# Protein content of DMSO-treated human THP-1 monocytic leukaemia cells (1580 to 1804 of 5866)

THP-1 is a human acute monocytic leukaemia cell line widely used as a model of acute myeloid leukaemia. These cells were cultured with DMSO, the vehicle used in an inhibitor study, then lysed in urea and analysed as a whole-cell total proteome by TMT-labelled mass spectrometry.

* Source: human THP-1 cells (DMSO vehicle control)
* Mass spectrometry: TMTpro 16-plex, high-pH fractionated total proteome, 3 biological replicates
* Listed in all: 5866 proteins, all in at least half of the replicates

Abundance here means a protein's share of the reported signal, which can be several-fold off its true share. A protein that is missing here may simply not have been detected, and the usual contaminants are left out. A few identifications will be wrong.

1580. HMOX2 (Heme oxygenase 2) | 0.018%
1581. H1-10 (Histone H1.10) | 0.018%
1582. BLMH (Bleomycin hydrolase) | 0.018%
1583. RAB11FIP1 (Rab11 family-interacting protein 1) | 0.018%
1584. NCF4 (Neutrophil cytosol factor 4) | 0.018%
1585. HTT (Huntingtin) | 0.017%
1586. NT5DC1 (5'-nucleotidase domain-containing protein 1) | 0.017%
1587. TACC1 (Transforming acidic coiled-coil-containing protein 1) | 0.017%
1588. STK39 (STE20/SPS1-related proline-alanine-rich protein kinase) | 0.017%
1589. CCDC124 (Coiled-coil domain-containing protein 124) | 0.017%
1590. UBR2 (E3 ubiquitin-protein ligase UBR2) | 0.017%
1591. QRSL1 (Glutamyl-tRNA(Gln) amidotransferase subunit A, mitochondrial) | 0.017%
1592. EXOSC7 (Exosome complex component RRP42) | 0.017%
1593. FBL (rRNA 2'-O-methyltransferase fibrillarin) | 0.017%
1594. EBNA1BP2 (Probable rRNA-processing protein EBP2) | 0.017%
1595. HMGN1 (Non-histone chromosomal protein HMG-14) | 0.017%
1596. TIAL1 (Nucleolysin TIAR) | 0.017%
1597. RBBP7 (Histone-binding protein RBBP7) | 0.017%
1598. HECTD3 (E3 ubiquitin-protein ligase HECTD3) | 0.017%
1599. TSNAX (Translin-associated protein X) | 0.017%
1600. AKAP17A (A-kinase anchor protein 17A) | 0.017%
1601. NDUFA5 (NADH dehydrogenase [ubiquinone] 1 alpha subcomplex subunit 5) | 0.017%
1602. SNRPB (Small nuclear ribonucleoprotein-associated proteins B and B') | 0.017%
1603. GGH (Gamma-glutamyl hydrolase) | 0.017%
1604. NAPG (Gamma-soluble NSF attachment protein) | 0.017%
1605. TSN (Translin) | 0.017%
1606. RANBP3 (Ran-binding protein 3) | 0.017%
1607. DNAJB11 (DnaJ homolog subfamily B member 11) | 0.017%
1608. SARNP (SAP domain-containing ribonucleoprotein) | 0.017%
1609. SPATS2L (SPATS2-like protein) | 0.017%
1610. PURA (Transcriptional activator protein Pur-alpha) | 0.017%
1611. VPS26A (Vacuolar protein sorting-associated protein 26A) | 0.017%
1612. PRKACA (cAMP-dependent protein kinase catalytic subunit alpha) | 0.017%
1613. KPNA6 (Importin subunit alpha-7) | 0.017%
1614. RAB18 (Ras-related protein Rab-18) | 0.017%
1615. SETD2 (Histone-lysine N-methyltransferase SETD2) | 0.017%
1616. CIT (Citron Rho-interacting kinase) | 0.017%
1617. PTGES2 (Prostaglandin E synthase 2) | 0.017%
1618. TIMELESS (Protein timeless homolog) | 0.017%
1619. RBM27 (RNA-binding protein 27) | 0.017%
1620. NCOA5 (Nuclear receptor coactivator 5) | 0.017%
1621. UAP1 (UDP-N-acetylhexosamine pyrophosphorylase) | 0.017%
1622. CPSF6 (Cleavage and polyadenylation specificity factor subunit 6) | 0.017%
1623. HSPA13 (Heat shock 70 kDa protein 13) | 0.017%
1624. FOCAD (Focadhesin) | 0.017%
1625. RMDN3 (Regulator of microtubule dynamics protein 3) | 0.017%
1626. ZNF318 (Zinc finger protein 318) | 0.017%
1627. DRG2 (Developmentally-regulated GTP-binding protein 2) | 0.017%
1628. CSNK1A1 (Casein kinase I isoform alpha) | 0.017%
1629. BIN2 (Bridging integrator 2) | 0.017%
1630. MRPS31 (Small ribosomal subunit protein mS31) | 0.017%
1631. RPS28 (Small ribosomal subunit protein eS28) | 0.017%
1632. USP4 (Ubiquitin carboxyl-terminal hydrolase 4) | 0.017%
1633. CCNB1 (G2/mitotic-specific cyclin-B1) | 0.017%
1634. SNRPE (Small nuclear ribonucleoprotein E) | 0.017%
1635. MAP2K2 (Dual specificity mitogen-activated protein kinase kinase 2) | 0.017%
1636. TOMM5 (Mitochondrial import receptor subunit TOM5 homolog) | 0.017%
1637. CYCS (Cytochrome c) | 0.017%
1638. IDI1 (Isopentenyl-diphosphate Delta-isomerase 1) | 0.017%
1639. RPL30 (Large ribosomal subunit protein eL30) | 0.017%
1640. GAA (Lysosomal alpha-glucosidase) | 0.017%
1641. BUB1B (Mitotic checkpoint serine/threonine-protein kinase BUB1 beta) | 0.017%
1642. PGAM5 (Serine/threonine-protein phosphatase PGAM5, mitochondrial) | 0.017%
1643. RAB27A (Ras-related protein Rab-27A) | 0.017%
1644. PCNP (PEST proteolytic signal-containing nuclear protein) | 0.017%
1645. PITPNA (Phosphatidylinositol transfer protein alpha isoform) | 0.017%
1646. LILRB4 (Leukocyte immunoglobulin-like receptor subfamily B member 4) | 0.017%
1647. RBM28 (RNA-binding protein 28) | 0.017%
1648. SETDB1 (Histone-lysine N-methyltransferase SETDB1) | 0.017%
1649. NBN (Nibrin) | 0.017%
1650. MRE11 (Double-strand break repair protein MRE11) | 0.017%
1651. DDX39A (ATP-dependent RNA helicase DDX39A) | 0.017%
1652. GNL2 (Nucleolar GTP-binding protein 2) | 0.017%
1653. AKR7A2 (Aflatoxin B1 aldehyde reductase member 2) | 0.017%
1654. CAPNS1 (Calpain small subunit 1) | 0.017%
1655. MGA (MAX gene-associated protein) | 0.017%
1656. DPP9 (Dipeptidyl peptidase 9) | 0.017%
1657. KIF22 (Kinesin-like protein KIF22) | 0.017%
1658. PUS7 (Pseudouridylate synthase 7 homolog) | 0.017%
1659. EXOC8 (Exocyst complex component 8) | 0.017%
1660. DNAJC9 (DnaJ homolog subfamily C member 9) | 0.017%
1661. OSBPL8 (Oxysterol-binding protein-related protein 8) | 0.017%
1662. MIX23 (Protein MIX23) | 0.017%
1663. CBR1 (Carbonyl reductase [NADPH] 1) | 0.017%
1664. RNASEL (2-5A-dependent ribonuclease) | 0.017%
1665. DNAJC2 (DnaJ homolog subfamily C member 2) | 0.017%
1666. GSR (Glutathione reductase, mitochondrial) | 0.017%
1667. SAMD9 (Sterile alpha motif domain-containing protein 9) | 0.017%
1668. LGALS8 (Galectin-8) | 0.017%
1669. HTATIP2 (Protein HTATIP2) | 0.017%
1670. UBE4B (Ubiquitin conjugation factor E4 B) | 0.017%
1671. MAIP1 (m-AAA protease-interacting protein 1, mitochondrial) | 0.017%
1672. POU2F1 (POU domain, class 2, transcription factor 1) | 0.017%
1673. PPP1R9B (Neurabin-2) | 0.017%
1674. MRPL11 (Large ribosomal subunit protein uL11m) | 0.017%
1675. CHCHD3 (MICOS complex subunit MIC19) | 0.017%
1676. POLE (DNA polymerase epsilon catalytic subunit A) | 0.017%
1677. UTP4 (U3 small nucleolar RNA-associated protein 4 homolog) | 0.017%
1678. OGFR (Opioid growth factor receptor) | 0.017%
1679. SLC4A1AP (Kanadaptin) | 0.017%
1680. PBRM1 (Protein polybromo-1) | 0.017%
1681. ZC3H4 (Zinc finger CCCH domain-containing protein 4) | 0.017%
1682. RAC1 (Ras-related C3 botulinum toxin substrate 1) | 0.017%
1683. RP2 (Protein XRP2) | 0.017%
1684. TRIM33 (E3 ubiquitin-protein ligase TRIM33) | 0.017%
1685. PDCL3 (Phosducin-like protein 3) | 0.017%
1686. TUBGCP3 (Gamma-tubulin complex component 3) | 0.017%
1687. TRIP4 (Activating signal cointegrator 1) | 0.017%
1688. CNOT9 (CCR4-NOT transcription complex subunit 9) | 0.017%
1689. ETFDH (Electron transfer flavoprotein-ubiquinone oxidoreductase, mitochondrial) | 0.017%
1690. TSR1 (Pre-rRNA-processing protein TSR1 homolog) | 0.017%
1691. NDUFA9 (NADH dehydrogenase [ubiquinone] 1 alpha subcomplex subunit 9, mitochondrial) | 0.017%
1692. GALNT2 (Polypeptide N-acetylgalactosaminyltransferase 2) | 0.016%
1693. CELF1 (CUGBP Elav-like family member 1) | 0.016%
1694. LIMA1 (LIM domain and actin-binding protein 1) | 0.016%
1695. PPP2CA (Serine/threonine-protein phosphatase 2A catalytic subunit alpha isoform) | 0.016%
1696. SLC25A10 (Mitochondrial dicarboxylate carrier) | 0.016%
1697. PRCC (Proline-rich protein PRCC) | 0.016%
1698. SPTLC1 (Serine palmitoyltransferase 1) | 0.016%
1699. DDX54 (ATP-dependent RNA helicase DDX54) | 0.016%
1700. DYNLL1 (Dynein light chain 1, cytoplasmic) | 0.016%
1701. SH3BP1 (SH3 domain-binding protein 1) | 0.016%
1702. TKFC (Triokinase/FMN cyclase) | 0.016%
1703. ARHGAP35 (Rho GTPase-activating protein 35) | 0.016%
1704. ATP5MF (ATP synthase F(0) complex subunit f, mitochondrial) | 0.016%
1705. VAPB (Vesicle-associated membrane protein-associated protein B/C) | 0.016%
1706. HNRNPH3 (Heterogeneous nuclear ribonucleoprotein H3) | 0.016%
1707. CGAS (Cyclic GMP-AMP synthase) | 0.016%
1708. ASH2L (Set1/Ash2 histone methyltransferase complex subunit ASH2) | 0.016%
1709. PPP4R3B (Serine/threonine-protein phosphatase 4 regulatory subunit 3B) | 0.016%
1710. SAR1A (Small COPII coat GTPase SAR1A) | 0.016%
1711. DDX56 (Probable ATP-dependent RNA helicase DDX56) | 0.016%
1712. METAP1 (Methionine aminopeptidase 1) | 0.016%
1713. TTK (Dual specificity protein kinase TTK) | 0.016%
1714. RCN1 (Reticulocalbin-1) | 0.016%
1715. ATM (Serine-protein kinase ATM) | 0.016%
1716. DAZAP1 (DAZ-associated protein 1) | 0.016%
1717. SLC16A1 (Monocarboxylate transporter 1) | 0.016%
1718. RAD23B (UV excision repair protein RAD23 homolog B) | 0.016%
1719. RPL13 (Large ribosomal subunit protein eL13) | 0.016%
1720. EP300 (Histone acetyltransferase p300) | 0.016%
1721. TOX4 (TOX high mobility group box family member 4) | 0.016%
1722. PSMD8 (26S proteasome non-ATPase regulatory subunit 8) | 0.016%
1723. SCARB1 (Scavenger receptor class B member 1) | 0.016%
1724. ERO1A (ERO1-like protein alpha) | 0.016%
1725. PDCD4 (Programmed cell death protein 4) | 0.016%
1726. GRIPAP1 (GRIP1-associated protein 1) | 0.016%
1727. PDLIM7 (PDZ and LIM domain protein 7) | 0.016%
1728. FNTA (Protein farnesyltransferase/geranylgeranyltransferase type-1 subunit alpha) | 0.016%
1729. IVD (Isovaleryl-CoA dehydrogenase, mitochondrial) | 0.016%
1730. STAU1 (Double-stranded RNA-binding protein Staufen homolog 1) | 0.016%
1731. SAR1B (Small COPII coat GTPase SAR1B) | 0.016%
1732. ATG7 (Ubiquitin-like modifier-activating enzyme ATG7) | 0.016%
1733. SERPINB1 (Leukocyte elastase inhibitor) | 0.016%
1734. BAX (Apoptosis regulator BAX) | 0.016%
1735. ARMT1 (Damage-control phosphatase ARMT1) | 0.016%
1736. PBDC1 (Protein PBDC1) | 0.016%
1737. FARSA (Phenylalanine--tRNA ligase alpha subunit) | 0.016%
1738. MBD3 (Methyl-CpG-binding domain protein 3) | 0.016%
1739. GLMN (Glomulin) | 0.016%
1740. SMARCAD1 (SWI/SNF-related matrix-associated actin-dependent regulator of chromatin subfamily A containing DEAD/H box 1) | 0.016%
1741. COPS5 (COP9 signalosome complex subunit 5) | 0.016%
1742. PAFAH1B3 (Platelet-activating factor acetylhydrolase IB subunit alpha1) | 0.016%
1743. GIT2 (ARF GTPase-activating protein GIT2) | 0.016%
1744. PFDN2 (Prefoldin subunit 2) | 0.016%
1745. TYMP (Thymidine phosphorylase) | 0.016%
1746. RAB21 (Ras-related protein Rab-21) | 0.016%
1747. DIAPH2 (Protein diaphanous homolog 2) | 0.016%
1748. ADD1 (Alpha-adducin) | 0.016%
1749. EGLN1 (Egl nine homolog 1) | 0.016%
1750. ACSL3 (Fatty acid CoA ligase Acsl3) | 0.016%
1751. RFC4 (Replication factor C subunit 4) | 0.016%
1752. ARAP1 (Arf-GAP with Rho-GAP domain, ANK repeat and PH domain-containing protein 1) | 0.016%
1753. MAGEB2 (Melanoma-associated antigen B2) | 0.016%
1754. MAPKAPK3 (MAP kinase-activated protein kinase 3) | 0.016%
1755. MRPS7 (Small ribosomal subunit protein uS7m) | 0.016%
1756. NAMPT (Nicotinamide phosphoribosyltransferase) | 0.016%
1757. RAVER1 (Ribonucleoprotein PTB-binding 1) | 0.016%
1758. METTL3 (N(6)-adenosine-methyltransferase catalytic subunit METTL3) | 0.016%
1759. BMS1 (Ribosome biogenesis protein BMS1 homolog) | 0.016%
1760. PTPN12 (Tyrosine-protein phosphatase non-receptor type 12) | 0.016%
1761. OXCT1 (Succinyl-CoA:3-ketoacid coenzyme A transferase 1, mitochondrial) | 0.016%
1762. PPP4R2 (Serine/threonine-protein phosphatase 4 regulatory subunit 2) | 0.016%
1763. PPWD1 (Peptidylprolyl isomerase domain and WD repeat-containing protein 1) | 0.016%
1764. SKIC2 (Superkiller complex protein 2) | 0.016%
1765. CYBC1 (Cytochrome b-245 chaperone 1) | 0.016%
1766. AK3 (GTP:AMP phosphotransferase AK3, mitochondrial) | 0.016%
1767. TRIP6 (Thyroid receptor-interacting protein 6) | 0.016%
1768. TOMM22 (Mitochondrial import receptor subunit TOM22 homolog) | 0.016%
1769. ARL3 (ADP-ribosylation factor-like protein 3) | 0.016%
1770. DOP1B (Protein DOP1B) | 0.016%
1771. SDCBP (Syntenin-1) | 0.016%
1772. TRIP11 (Thyroid receptor-interacting protein 11) | 0.016%
1773. DPF2 (Zinc finger protein ubi-d4) | 0.016%
1774. TARBP1 (tRNA (guanosine(18)-2'-O)-methyltransferase TARBP1) | 0.016%
1775. UQCRFS1 (Cytochrome b-c1 complex subunit Rieske, mitochondrial) | 0.016%
1776. FAF2 (FAS-associated factor 2) | 0.016%
1777. ALYREF (THO complex subunit 4) | 0.016%
1778. PDCD5 (Programmed cell death protein 5) | 0.016%
1779. PTMA (Prothymosin alpha) | 0.016%
1780. DNAAF5 (Dynein axonemal assembly factor 5) | 0.016%
1781. NDUFB11 (NADH dehydrogenase [ubiquinone] 1 beta subcomplex subunit 11, mitochondrial) | 0.016%
1782. PSMB10 (Proteasome subunit beta type-10) | 0.015%
1783. NDUFS2 (NADH dehydrogenase [ubiquinone] iron-sulfur protein 2, mitochondrial) | 0.015%
1784. PPIL1 (Peptidyl-prolyl cis-trans isomerase-like 1) | 0.015%
1785. TUBA1A (Tubulin alpha-1A chain) | 0.015%
1786. USP8 (Ubiquitin carboxyl-terminal hydrolase 8) | 0.015%
1787. EIF2B1 (Translation initiation factor eIF2B subunit alpha) | 0.015%
1788. WDR12 (Ribosome biogenesis protein WDR12) | 0.015%
1789. CBS (Cystathionine beta-synthase) | 0.015%
1790. PMPCA (Mitochondrial-processing peptidase subunit alpha) | 0.015%
1791. HNRNPA0 (Heterogeneous nuclear ribonucleoprotein A0) | 0.015%
1792. AAR2 (Protein AAR2 homolog) | 0.015%
1793. PABPN1 (Polyadenylate-binding protein 2) | 0.015%
1794. NCDN (Neurochondrin) | 0.015%
1795. CSNK2B (Casein kinase II subunit beta) | 0.015%
1796. ARMC1 (Armadillo repeat-containing protein 1) | 0.015%
1797. RNMT (mRNA cap guanine-N(7) methyltransferase) | 0.015%
1798. EHBP1L1 (EH domain-binding protein 1-like protein 1) | 0.015%
1799. HERC2 (E3 ubiquitin-protein ligase HERC2) | 0.015%
1800. HNMT (Histamine N-methyltransferase) | 0.015%
1801. QKI (KH domain-containing RNA-binding protein QKI) | 0.015%
1802. MLH1 (DNA mismatch repair protein Mlh1) | 0.015%
1803. NACA2 (Nascent polypeptide-associated complex subunit alpha-2) | 0.015%
1804. NOSIP (Nitric oxide synthase-interacting protein) | 0.015%